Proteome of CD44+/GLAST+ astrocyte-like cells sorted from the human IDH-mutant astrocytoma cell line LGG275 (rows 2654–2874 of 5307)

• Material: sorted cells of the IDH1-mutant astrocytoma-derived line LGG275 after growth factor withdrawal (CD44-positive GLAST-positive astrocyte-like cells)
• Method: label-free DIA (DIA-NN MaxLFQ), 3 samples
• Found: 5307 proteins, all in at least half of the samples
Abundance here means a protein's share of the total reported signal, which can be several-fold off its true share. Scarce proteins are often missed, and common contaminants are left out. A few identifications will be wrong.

Rank	Symbol	Accession	Protein name	Amount (ppm)
2654	PTK7	Q13308	Inactive tyrosine-protein kinase 7	35
2655	MRPS28	Q9Y2Q9	Small ribosomal subunit protein bS1m	35
2656	RRP9	O43818	U3 small nucleolar RNA-interacting protein 2	35
2657	VPS33A	Q96AX1	Vacuolar protein sorting-associated protein 33A	35
2658	FAM136A	Q96C01	Protein FAM136A	35
2659	MRPL40	Q9NQ50	Large ribosomal subunit protein mL40	35
2660	CIAO1	O76071	Probable cytosolic iron-sulfur protein assembly protein CIAO1	35
2661	ALG1	Q9BT22	Chitobiosyldiphosphodolichol beta-mannosyltransferase	35
2662	MVB12A	Q96EY5	Multivesicular body subunit 12A	35
2663	RMND1	Q9NWS8	Required for meiotic nuclear division protein 1 homolog	35
2664	PGAP1	Q75T13	GPI inositol-deacylase	35
2665	CARS2	Q9HA77	Probable cysteine--tRNA ligase, mitochondrial	35
2666	MRPL45	Q9BRJ2	Large ribosomal subunit protein mL45	35
2667	GAB1	Q13480	GRB2-associated-binding protein 1	34
2668	AGO1	Q9UL18	Protein argonaute-1	34
2669	HUWE1	Q7Z6Z7	E3 ubiquitin-protein ligase HUWE1	34
2670	LMAN2L	Q9H0V9	VIP36-like protein	34
2671	GLRX3	O76003	Glutaredoxin-3	34
2672	SLC35F6	Q8N357	Solute carrier family 35 member F6	34
2673	VAMP7	P51809	Vesicle-associated membrane protein 7	34
2674	TMEM30A	Q9NV96	Cell cycle control protein 50A	34
2675	NUMB	P49757	Protein numb homolog	34
2676	NUP58	Q9BVL2	Nucleoporin p58/p45	34
2677	TMEM94	Q12767	Transmembrane protein 94	34
2678	UBE2Z	Q9H832	Ubiquitin-conjugating enzyme E2 Z	34
2679	HDAC1	Q13547	Histone deacetylase 1	34
2680	UPF3B	Q9BZI7	Regulator of nonsense transcripts 3B	34
2681	ILK	Q13418	Scaffold protein ILK	34
2682	MLYCD	O95822	Malonyl-CoA decarboxylase, mitochondrial	34
2683	STOM	P27105	Stomatin	34
2684	SDSL	Q96GA7	Serine dehydratase-like	34
2685	MOB4	Q9Y3A3	MOB-like protein phocein	34
2686	PHC2	Q8IXK0	Polyhomeotic-like protein 2	34
2687	FMC1	Q96HJ9	Protein FMC1 homolog	34
2688	ALG9	Q9H6U8	Alpha-1,2-mannosyltransferase ALG9	34
2689	MRPL9	Q9BYD2	Large ribosomal subunit protein bL9m	34
2690	DGAT1	O75907	Diacylglycerol O-acyltransferase 1	34
2691	PPHLN1	Q8NEY8	Periphilin-1	34
2692	TMEM201	Q5SNT2	Transmembrane protein 201	34
2693	NUP85	Q9BW27	Nuclear pore complex protein Nup85	34
2694	ACBD7	Q8N6N7	Acyl-CoA-binding domain-containing protein 7	34
2695	GOLM1	Q8NBJ4	Golgi membrane protein 1	34
2696	LCLAT1	Q6UWP7	Lysocardiolipin acyltransferase 1	34
2697	UBXN6	Q9BZV1	UBX domain-containing protein 6	34
2698	RRM1	P23921	Ribonucleoside-diphosphate reductase large subunit	34
2699	MAPRE3	Q9UPY8	Microtubule-associated protein RP/EB family member 3	34
2700	CBR3	O75828	Carbonyl reductase [NADPH] 3	34
2701	ACSBG1	Q96GR2	Long-chain-fatty-acid--CoA ligase ACSBG1	34
2702	TPPP	O94811	Tubulin polymerization-promoting protein	34
2703	BRIX1	Q8TDN6	Ribosome biogenesis protein BRX1 homolog	34
2704	SNAP23	O00161	Synaptosomal-associated protein 23	34
2705	DDX10	Q13206	Probable ATP-dependent RNA helicase DDX10	34
2706	VPS26B	Q4G0F5	Vacuolar protein sorting-associated protein 26B	34
2707	RHOB	P62745	Rho-related GTP-binding protein RhoB	34
2708	ADNP	Q9H2P0	Activity-dependent neuroprotector homeobox protein	34
2709	ACO1	P21399	Cytoplasmic aconitate hydratase	34
2710	KRAS	P01116	GTPase KRas	34
2711	ENSA	O43768	Alpha-endosulfine	34
2712	SDF2	Q99470	Stromal cell-derived factor 2	34
2713	TIMM17B	O60830	Mitochondrial import inner membrane translocase subunit Tim17-B	34
2714	PM20D2	Q8IYS1	Xaa-Arg dipeptidase	33
2715	MSRA	Q9UJ68	Mitochondrial peptide methionine sulfoxide reductase	33
2716	BRCC3	P46736	Lys-63-specific deubiquitinase BRCC36	33
2717	ECHDC1	Q9NTX5	Ethylmalonyl-CoA decarboxylase	33
2718	PPP2R5E	Q16537	Serine/threonine-protein phosphatase 2A 56 kDa regulatory subunit epsilon isoform	33
2719	ACBD3	Q9H3P7	Golgi resident protein GCP60	33
2720	TTC1	Q99614	Tetratricopeptide repeat protein 1	33
2721	FRYL	O94915	Protein furry homolog-like	33
2722	GTPBP4	Q9BZE4	GTP-binding protein 4	33
2723	LACTB	P83111	Serine beta-lactamase-like protein LACTB, mitochondrial	33
2724	RALB	P11234	Ras-related protein Ral-B	33
2725	MARCHF5	Q9NX47	E3 ubiquitin-protein ligase MARCHF5	33
2726	NDRG4	Q9ULP0	Protein NDRG4	33
2727	STRN	O43815	Striatin	33
2728	MRPS23	Q9Y3D9	Small ribosomal subunit protein mS23	33
2729	NFIA	Q12857	Nuclear factor 1 A-type	33
2730	STIM1	Q13586	Stromal interaction molecule 1	33
2731	NDRG1	Q92597	Protein NDRG1	33
2732	GSTA4	O15217	Glutathione S-transferase A4	33
2733	LACTB2	Q53H82	Endoribonuclease LACTB2	33
2734	HAT1	O14929	Histone acetyltransferase type B catalytic subunit	33
2735	CAB39L	Q9H9S4	Calcium-binding protein 39-like	33
2736	SUPT4H1	P63272	Transcription elongation factor SPT4	33
2737	ALG5	Q9Y673	Dolichyl-phosphate beta-glucosyltransferase	33
2738	PIGU	Q9H490	GPI-anchor transamidase component PIGU	33
2739	U2SURP	O15042	U2 snRNP-associated SURP motif-containing protein	33
2740	HS2ST1	Q7LGA3	Heparan sulfate 2-O-sulfotransferase 1	33
2741	SNX15	Q9NRS6	Sorting nexin-15	33
2742	SUPT5H	O00267	Transcription elongation factor SPT5	33
2743	NOP10	Q9NPE3	H/ACA ribonucleoprotein complex subunit 3	33
2744	PCYOX1L	Q8NBM8	Prenylcysteine oxidase 1-like	33
2745	MRPS5	P82675	Small ribosomal subunit protein uS5m	33
2746	MTX1	Q13505	Metaxin-1	33
2747	TBC1D9B	Q66K14	TBC1 domain family member 9B	33
2748	HSPA2	P54652	Heat shock-related 70 kDa protein 2	33
2749	STXBP3	O00186	Syntaxin-binding protein 3	33
2750	PNPLA6	Q8IY17	Patatin-like phospholipase domain-containing protein 6	33
2751	RASSF2	P50749	Ras association domain-containing protein 2	33
2752	ERC1	Q8IUD2	ELKS/Rab6-interacting/CAST family member 1	33
2753	PPP1CC	P36873	Serine/threonine-protein phosphatase PP1-gamma catalytic subunit	33
2754	GOLGA3	Q08378	Golgin subfamily A member 3	33
2755	SDF4	Q9BRK5	45 kDa calcium-binding protein	33
2756	CASP6	P55212	Caspase-6	33
2757	MRPS24	Q96EL2	Small ribosomal subunit protein uS3m	33
2758	EIF1B/EIF1	O60739	Eukaryotic translation initiation factor 1b	33
2759	PTRH1	Q86Y79	Peptidyl-tRNA hydrolase	33
2760	UQCC2	Q9BRT2	Ubiquinol-cytochrome c reductase complex assembly factor 2	32
2761	MRPS26	Q9BYN8	Small ribosomal subunit protein mS26	32
2762	PSMG1	O95456	Proteasome assembly chaperone 1	32
2763	USP8	P40818	Ubiquitin carboxyl-terminal hydrolase 8	32
2764	TBC1D24	Q9ULP9	TBC1 domain family member 24	32
2765	CWC15	Q9P013	Spliceosome-associated protein CWC15 homolog	32
2766	QSOX2	Q6ZRP7	Sulfhydryl oxidase 2	32
2767	CSPG4	Q6UVK1	Chondroitin sulfate proteoglycan 4	32
2768	RFX4	Q33E94	Transcription factor RFX4	32
2769	TSNAX	Q99598	Translin-associated protein X	32
2770	RAF1	P04049	RAF proto-oncogene serine/threonine-protein kinase	32
2771	RDH13	Q8NBN7	Retinol dehydrogenase 13	32
2772	EFL1	Q7Z2Z2	Elongation factor-like GTPase 1	32
2773	DRAP1	Q14919	Dr1-associated corepressor	32
2774	SUPT6H	Q7KZ85	Transcription elongation factor SPT6	32
2775	MRPL58	Q14197	Large ribosomal subunit protein mL62	32
2776	NECTIN2	Q92692	Nectin-2	32
2777	WDR91	A4D1P6	WD repeat-containing protein 91	32
2778	MRTO4	Q9UKD2	mRNA turnover protein 4 homolog	32
2779	TST	Q16762	Thiosulfate sulfurtransferase	32
2780	MFSD10	Q14728	Major facilitator superfamily domain-containing protein 10	32
2781	TMEM65	Q6PI78	Transmembrane protein 65	32
2782	COLGALT1	Q8NBJ5	Procollagen galactosyltransferase 1	32
2783	WDR81	Q562E7	WD repeat-containing protein 81	32
2784	MTPAP	Q9NVV4	Poly(A) RNA polymerase, mitochondrial	32
2785	PYM1	Q9BRP8	Partner of Y14 and mago	32
2786	CTPS2	Q9NRF8	CTP synthase 2	32
2787	ADGRG1	Q9Y653	Adhesion G-protein coupled receptor G1	32
2788	TK2	O00142	Thymidine kinase 2, mitochondrial	32
2789	VWA5A	O00534	von Willebrand factor A domain-containing protein 5A	32
2790	EFHD2	Q96C19	EF-hand domain-containing protein D2	32
2791	GSTM4	Q03013	Glutathione S-transferase Mu 4	32
2792	CTBP2	P56545	C-terminal-binding protein 2	32
2793	PUM2	Q8TB72	Pumilio homolog 2	32
2794	DHX36	Q9H2U1	ATP-dependent DNA/RNA helicase DHX36	32
2795	MRPS16	Q9Y3D3	Small ribosomal subunit protein bS16m	32
2796	GDAP1	Q8TB36	Ganglioside-induced differentiation-associated protein 1	32
2797	LRRC40	Q9H9A6	Leucine-rich repeat-containing protein 40	32
2798	KPNA6	O60684	Importin subunit alpha-7	32
2799	SLC12A2	P55011	Solute carrier family 12 member 2	32
2800	NME3	Q13232	Nucleoside diphosphate kinase 3	32
2801	WDR37	Q9Y2I8	WD repeat-containing protein 37	32
2802	NAA10	P41227	N-alpha-acetyltransferase 10	32
2803	LAS1L	Q9Y4W2	Ribosomal biogenesis protein LAS1L	32
2804	MRRF	Q96E11	Ribosome-recycling factor, mitochondrial	32
2805	NECAP2	Q9NVZ3	Adaptin ear-binding coat-associated protein 2	32
2806	MRPL1	Q9BYD6	Large ribosomal subunit protein uL1m	32
2807	MSH2	P43246	DNA mismatch repair protein Msh2	32
2808	SESN3	P58005	Sestrin-3	32
2809	SCYL1	Q96KG9	N-terminal kinase-like protein	32
2810	PGM2L1	Q6PCE3	Glucose 1,6-bisphosphate synthase	31
2811	PPP6R3	Q5H9R7	Serine/threonine-protein phosphatase 6 regulatory subunit 3	31
2812	DNAJC2	Q99543	DnaJ homolog subfamily C member 2	31
2813	UBE2E2	Q96LR5	Ubiquitin-conjugating enzyme E2 E2	31
2814	ARRB1	P49407	Beta-arrestin-1	31
2815	RAB4B	P61018	Ras-related protein Rab-4B	31
2816	MMGT1	Q8N4V1	ER membrane protein complex subunit 5	31
2817	MTCL2	O94964	Microtubule cross-linking factor 2	31
2818	ELAC2	Q9BQ52	Zinc phosphodiesterase ELAC protein 2	31
2819	ISCU	Q9H1K1	Iron-sulfur cluster assembly enzyme ISCU	31
2820	CORO1A	P31146	Coronin-1A	31
2821	TRIM33	Q9UPN9	E3 ubiquitin-protein ligase TRIM33	31
2822	GNB4	Q9HAV0	Guanine nucleotide-binding protein subunit beta-4	31
2823	VPS13C	Q709C8	Intermembrane lipid transfer protein VPS13C	31
2824	TBC1D15	Q8TC07	TBC1 domain family member 15	31
2825	EXOG	Q9Y2C4	Nuclease EXOG, mitochondrial	31
2826	EPS15	P42566	Epidermal growth factor receptor substrate 15	31
2827	AP3S1	Q92572	AP-3 complex subunit sigma-1	31
2828	FAM114A2	Q9NRY5	Protein FAM114A2	31
2829	MTX3	Q5HYI7	Metaxin-3	31
2830	LIMS1	P48059	LIM and senescent cell antigen-like-containing domain protein 1	31
2831	NDUFA9	Q16795	NADH dehydrogenase [ubiquinone] 1 alpha subcomplex subunit 9, mitochondrial	31
2832	MRPL49	Q13405	Large ribosomal subunit protein mL49	31
2833	NDUFA11	Q86Y39	NADH dehydrogenase [ubiquinone] 1 alpha subcomplex subunit 11	31
2834	SMARCA1	P28370	SWI/SNF-related matrix-associated actin-dependent regulator of chromatin subfamily A member 1	31
2835	UBE2R2	Q712K3	Ubiquitin-conjugating enzyme E2 R2	31
2836	PRPSAP1	Q14558	Phosphoribosyl pyrophosphate synthase-associated protein 1	31
2837	LIMCH1	Q9UPQ0	LIM and calponin homology domains-containing protein 1	31
2838	CMTM3	Q96MX0	CKLF-like MARVEL transmembrane domain-containing protein 3	31
2839	MRPS10	P82664	Small ribosomal subunit protein uS10m	31
2840	ARHGAP35	Q9NRY4	Rho GTPase-activating protein 35	31
2841	RRP1B	Q14684	Ribosomal RNA processing protein 1 homolog B	31
2842	GNE	Q9Y223	Bifunctional UDP-N-acetylglucosamine 2-epimerase/N-acetylmannosamine kinase	31
2843	BID	P55957	BH3-interacting domain death agonist	31
2844	ABHD6	Q9BV23	Monoacylglycerol lipase ABHD6	31
2845	CYP20A1	Q6UW02	Cytochrome P450 20A1	31
2846	UTP14A	Q9BVJ6	U3 small nucleolar RNA-associated protein 14 homolog A	31
2847	ATP6V1H	Q9UI12	V-type proton ATPase subunit H	31
2848	ZMYND8	Q9ULU4	MYND-type zinc finger-containing chromatin reader ZMYND8	31
2849	CETN2	P41208	Centrin-2	31
2850	DDX54	Q8TDD1	ATP-dependent RNA helicase DDX54	31
2851	PFDN1	O60925	Prefoldin subunit 1	31
2852	CPSF2	Q9P2I0	Cleavage and polyadenylation specificity factor subunit 2	31
2853	SYNGR3	O43761	Synaptogyrin-3	31
2854	ASL	P04424	Argininosuccinate lyase	31
2855	VPS28	Q9UK41	Vacuolar protein sorting-associated protein 28 homolog	31
2856	PLCG1	P19174	1-phosphatidylinositol 4,5-bisphosphate phosphodiesterase gamma-1	30
2857	TMEM177	Q53S58	Transmembrane protein 177	30
2858	NAA16	Q6N069	N-alpha-acetyltransferase 16, NatA auxiliary subunit	30
2859	MAPK8IP3	Q9UPT6	C-Jun-amino-terminal kinase-interacting protein 3	30
2860	POLR1A	O95602	DNA-directed RNA polymerase I subunit RPA1	30
2861	YBEY	P58557	Endoribonuclease YbeY	30
2862	KDSR	Q06136	3-ketodihydrosphingosine reductase	30
2863	SIRT2	Q8IXJ6	NAD-dependent protein deacetylase sirtuin-2	30
2864	PPIE	Q9UNP9	Peptidyl-prolyl cis-trans isomerase E	30
2865	POGLUT2	Q6UW63	Protein O-glucosyltransferase 2	30
2866	FAAH	O00519	Fatty-acid amide hydrolase 1	30
2867	SEPTIN5	Q99719	Septin-5	30
2868	NUP210	Q8TEM1	Nuclear pore membrane glycoprotein 210	30
2869	MRPS18C	Q9Y3D5	Small ribosomal subunit protein bS18m	30
2870	SLC39A11	Q8N1S5	Zinc transporter ZIP11	30
2871	SNX8	Q9Y5X2	Sorting nexin-8	30
2872	WDR33	Q9C0J8	pre-mRNA 3' end processing protein WDR33	30
2873	SMCHD1	A6NHR9	Structural maintenance of chromosomes flexible hinge domain-containing protein 1	30
2874	GNPAT	O15228	Dihydroxyacetone phosphate acyltransferase	30